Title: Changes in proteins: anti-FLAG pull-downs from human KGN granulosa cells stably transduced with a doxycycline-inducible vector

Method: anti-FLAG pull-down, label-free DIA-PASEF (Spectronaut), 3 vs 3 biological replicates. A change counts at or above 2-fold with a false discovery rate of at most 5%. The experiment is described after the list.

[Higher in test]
Symbol	Accession	Protein name	Factor	Consistent replicates
XRCC5	P13010	X-ray repair cross-complementing protein 5	36×	3/3
XRCC6	P12956	X-ray repair cross-complementing protein 6	28×	3/3
HLTF	Q14527	Helicase-like transcription factor	20×	3/3
NR5A1	Q13285	Steroidogenic factor 1	11×	3/3
SDC4	P31431	Syndecan-4	9.8×	3/3
NFAT5	O94916	Nuclear factor of activated T-cells 5	9.8×	3/3
DR1	Q01658	Protein Dr1	9.4×	3/3
SDC2	P34741	Syndecan-2	9.2×	3/3
TMPO	P42166	Lamina-associated polypeptide 2, isoform alpha	9×	3/3
PRRX1	P54821	Paired mesoderm homeobox protein 1	8.7×	3/3
RPLP1	P05386	Large ribosomal subunit protein P1	8×	3/3
DNAJC9	Q8WXX5	DnaJ homolog subfamily C member 9	7.9×	3/3
NR2C2	P49116	Nuclear receptor subfamily 2 group C member 2	7.8×	3/3
NFIB	O00712	Nuclear factor 1 B-type	7.4×	3/3
ZBTB20	Q9HC78	Zinc finger and BTB domain-containing protein 20	7.4×	3/3
NFIX	Q14938	Nuclear factor 1 X-type	7.3×	3/3
TOP2A	P11388	DNA topoisomerase 2-alpha	7.1×	3/3
SDC1	P18827	Syndecan-1	6.8×	3/3
RPLP0	P05388	Large ribosomal subunit protein uL10	6.7×	3/3
XRCC1	P18887	DNA repair protein XRCC1	6.5×	3/3
LIG3	P49916	DNA ligase 3	6.4×	3/3
SATB2	Q9UPW6	DNA-binding protein SATB2	6.4×	3/3
SUPT16H	Q9Y5B9	FACT complex subunit SPT16	6.4×	3/3
NFIC	P08651	Nuclear factor 1 C-type	6.3×	3/3
JUN	P05412	Transcription factor Jun	6.3×	3/3
FMR1	Q06787	Fragile X messenger ribonucleoprotein 1	6×	3/3
FXR1	P51114	RNA-binding protein FXR1	6×	3/3
ZEB2	O60315	Zinc finger E-box-binding homeobox 2	5.9×	3/3
RPLP2	P05387	Large ribosomal subunit protein P2	5.9×	3/3
TOP2B	Q02880	DNA topoisomerase 2-beta	5.9×	3/3
UBTF	P17480	Nucleolar transcription factor 1	5.8×	3/3
WDR6	Q9NNW5	tRNA (34-2'-O)-methyltransferase regulator WDR6	5.7×	3/3
FOSL2	P15408	Fos-related antigen 2	5.7×	3/3
PPP2R2A	P63151	Serine/threonine-protein phosphatase 2A 55 kDa regulatory subunit B alpha isoform	5.5×	3/3
RUNX1	Q01196	Runt-related transcription factor 1	5.3×	3/3
MAFF	Q9ULX9	Transcription factor MafF	5.1×	3/3
MECP2	P51608	Methyl-CpG-binding protein 2	5.1×	3/3
GPC1	P35052	Glypican-1	5×	3/3
USF2	Q15853	Upstream stimulatory factor 2	5×	3/3
SSRP1	Q08945	FACT complex subunit SSRP1	4.8×	3/3
SMAD3	P84022	Mothers against decapentaplegic homolog 3	4.7×	3/3
NFIA	Q12857	Nuclear factor 1 A-type	4.7×	3/3
ZNF740	Q8NDX6	Zinc finger protein 740	4.6×	3/3
FXR2	P51116	RNA-binding protein FXR2	4.6×	3/3
RFC1	P35251	Replication factor C subunit 1	4.6×	3/3
RPL13A	P40429	Large ribosomal subunit protein uL13	4.5×	3/3
RPL28	P46779	Large ribosomal subunit protein eL28	4.4×	3/3
RPL8	P62917	Large ribosomal subunit protein uL2	4.4×	3/3
CEBPB	P17676	CCAAT/enhancer-binding protein beta	4.4×	3/3
ZNF384	Q8TF68	Zinc finger protein 384	4.3×	3/3
RPA1	P27694	Replication protein A 70 kDa DNA-binding subunit	4.3×	3/3
MAZ	P56270	Myc-associated zinc finger protein	4.3×	3/3
RPA3	P35244	Replication protein A 14 kDa subunit	4.3×	3/3
MRPL54	Q6P161	Large ribosomal subunit protein mL54	4.3×	3/3
ZFHX3	Q15911	Zinc finger homeobox protein 3	4.2×	3/3
CBFB	Q13951	Core-binding factor subunit beta	4.2×	3/3
BANF1	O75531	Barrier-to-autointegration factor	4.2×	3/3
HMGA2	P52926	High mobility group protein HMGI-C	4.1×	3/3
DRAP1	Q14919	Dr1-associated corepressor	4×	3/3
MAFG	O15525	Transcription factor MafG	4×	3/3
RFC4	P35249	Replication factor C subunit 4	3.9×	3/3
EMD	P50402	Emerin	3.9×	3/3
RPL30	P62888	Large ribosomal subunit protein eL30	3.9×	3/3
RPL12	P30050	Large ribosomal subunit protein uL11	3.9×	3/3
STT3B	Q8TCJ2	Dolichyl-diphosphooligosaccharide--protein glycosyltransferase subunit STT3B	3.8×	3/3
TEAD1	P28347	Transcriptional enhancer factor TEF-1	3.8×	3/3
RSF1	Q96T23	Remodeling and spacing factor 1	3.7×	3/3
LARP1	Q6PKG0	La-related protein 1	3.6×	3/3
RPL24	P83731	Large ribosomal subunit protein eL24	3.6×	3/3
GTF3C1	Q12789	General transcription factor 3C polypeptide 1	3.6×	3/3
PLCB4	Q15147	1-phosphatidylinositol 4,5-bisphosphate phosphodiesterase beta-4	3.5×	3/3
RPL10A	P62906	Large ribosomal subunit protein uL1	3.5×	3/3
PABPC1	P11940	Polyadenylate-binding protein 1	3.4×	3/3
CUX1	P39880	Homeobox protein cut-like 1	3.4×	3/3
YBX1	P67809	Y-box-binding protein 1	3.3×	3/3
RFC2	P35250	Replication factor C subunit 2	3.3×	3/3
RPL7A	P62424	Large ribosomal subunit protein eL8	3.3×	3/3
SP3	Q02447	Transcription factor Sp3	3.2×	3/3
ZC3HAV1	Q7Z2W4	Zinc finger CCCH-type antiviral protein 1	3.2×	3/3
PLP2	Q04941	Proteolipid protein 2	3.2×	3/3
JUND	P17535	Transcription factor JunD	3.2×	3/3
RFC5	P40937	Replication factor C subunit 5	3.1×	3/3
DBT	P11182	Lipoamide acyltransferase component of branched-chain alpha-keto acid dehydrogenase complex, mitochondrial	3.1×	3/3
ZNF362	Q5T0B9	Zinc finger protein 362	3.1×	3/3
RPL36	Q9Y3U8	Large ribosomal subunit protein eL36	3.1×	3/3
RPL18A	Q02543	Large ribosomal subunit protein eL20	3.1×	3/3
RPA2	P15927	Replication protein A 32 kDa subunit	3×	3/3
PURB	Q96QR8	Transcriptional regulator protein Pur-beta	3×	3/3
RPL35A	P18077	Large ribosomal subunit protein eL33	2.9×	3/3
DDX6	P26196	Probable ATP-dependent RNA helicase DDX6	2.9×	3/3
RPL27	P61353	Large ribosomal subunit protein eL27	2.9×	3/3
RPL3	P39023	Large ribosomal subunit protein uL3	2.9×	3/3
RRBP1	Q9P2E9	Ribosome-binding protein 1	2.8×	3/3
YBX3	P16989	Y-box-binding protein 3	2.8×	3/3
TRIP12	Q14669	E3 ubiquitin-protein ligase TRIP12	2.8×	3/3
RPL34	P49207	Large ribosomal subunit protein eL34	2.8×	3/3
RAD23B	P54727	UV excision repair protein RAD23 homolog B	2.8×	3/3
ATAD2B	Q9ULI0	ATPase family AAA domain-containing protein 2B	2.8×	3/3
LMNA	P02545	Prelamin-A/C	2.8×	3/3
RPL7	P18124	Large ribosomal subunit protein uL30	2.7×	3/3
AIMP1	Q12904	Aminoacyl tRNA synthase complex-interacting multifunctional protein 1	2.7×	3/3
RPS12	P25398	Small ribosomal subunit protein eS12	2.7×	3/3
COL3A1	P02461	Collagen alpha-1(III) chain	2.7×	3/3
VEZF1	Q14119	Vascular endothelial zinc finger 1	2.7×	3/3
RPL6	Q02878	Large ribosomal subunit protein eL6	2.7×	3/3
RPL14	P50914	Large ribosomal subunit protein eL14	2.6×	3/3
RPL13	P26373	Large ribosomal subunit protein eL13	2.6×	3/3
ATAD2	Q6PL18	ATPase family AAA domain-containing protein 2	2.6×	3/3
CHD4	Q14839	Chromodomain-helicase-DNA-binding protein 4	2.6×	3/3
CKAP5	Q14008	Cytoskeleton-associated protein 5	2.6×	3/3
RPL4	P36578	Large ribosomal subunit protein uL4	2.6×	3/3
RPL15	P61313	Large ribosomal subunit protein eL15	2.6×	3/3
IARS1	P41252	Isoleucine--tRNA ligase, cytoplasmic	2.5×	3/3
RPS6	P62753	Small ribosomal subunit protein eS6	2.5×	3/3
RPL19	P84098	Large ribosomal subunit protein eL19	2.5×	3/3
TRIM56	Q9BRZ2	E3 ubiquitin-protein ligase TRIM56	2.5×	3/3
RPS8	P62241	Small ribosomal subunit protein eS8	2.4×	3/3
TBL2	Q9Y4P3	Transducin beta-like protein 2	2.4×	3/3
LEMD2	Q8NC56	LEM domain-containing protein 2	2.4×	3/3
CKAP4	Q07065	Cytoskeleton-associated protein 4	2.4×	3/3
RPN1	P04843	Dolichyl-diphosphooligosaccharide--protein glycosyltransferase subunit 1	2.4×	3/3
ZNF148	Q9UQR1	Zinc finger protein 148	2.4×	3/3
DDOST	P39656	Dolichyl-diphosphooligosaccharide--protein glycosyltransferase 48 kDa subunit	2.4×	3/3
RPS3A	P61247	Small ribosomal subunit protein eS1	2.4×	3/3
IFI16	Q16666	Gamma-interferon-inducible protein 16	2.4×	3/3
C5orf24	Q7Z6I8	UPF0461 protein C5orf24	2.3×	3/3
MBD1	Q9UIS9	Methyl-CpG-binding domain protein 1	2.3×	3/3
NCL	P19338	Nucleolin	2.3×	3/3
RPL18	Q07020	Large ribosomal subunit protein eL18	2.3×	3/3
ASPH	Q12797	Aspartyl/asparaginyl beta-hydroxylase	2.3×	3/3
DHX30	Q7L2E3	ATP-dependent RNA helicase DHX30	2.2×	3/3
RPS2	P15880	Small ribosomal subunit protein uS5	2.2×	3/3
ZNF281	Q9Y2X9	Zinc finger protein 281	2.2×	3/3
DARS1	P14868	Aspartate--tRNA ligase, cytoplasmic	2.1×	3/3
PHIP	Q8WWQ0	PH-interacting protein	2×	3/3

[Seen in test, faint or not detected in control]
Gene	Accession	Protein	Replicates detected
FOXC1	Q12948	Forkhead box protein C1	3/3
USF1	P22415	Upstream stimulatory factor 1	3/3
L3MBTL2	Q969R5	Lethal(3)malignant brain tumor-like protein 2	3/3
C8orf33	Q9H7E9	UPF0488 protein C8orf33	3/3
CUX2	O14529	Homeobox protein cut-like 2	3/3
CLNS1A	P54105	Methylosome subunit pICln	3/3

The two groups: doxycycline-induced vs uninduced wild-type FOXL2-3xFLAG. KGN granulosa-like cells carrying a doxycycline-inducible 3xFLAG-tagged wild-type FOXL2 transgene were either induced with doxycycline or left untreated. Anti-FLAG immunoprecipitates were then compared; without induction little tagged bait is made, so the untreated cells serve as a background control. FOXL2 is a forkhead transcription factor central to ovarian granulosa-cell function.

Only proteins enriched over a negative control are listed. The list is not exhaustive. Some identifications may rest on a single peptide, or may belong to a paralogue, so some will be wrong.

Transcription factors such as NR5A1 (steroidogenic factor 1), NFI family members, NFAT5, the DR1–DRAP1 corepressor pair and FOXC1 are enriched with the induced bait. So are DNA repair proteins (XRCC5, XRCC6, XRCC1, LIG3), which may partly reflect co-purification via DNA. Cell-surface syndecans (SDC1, SDC2, SDC4) also rise, an unexpected set for a nuclear bait.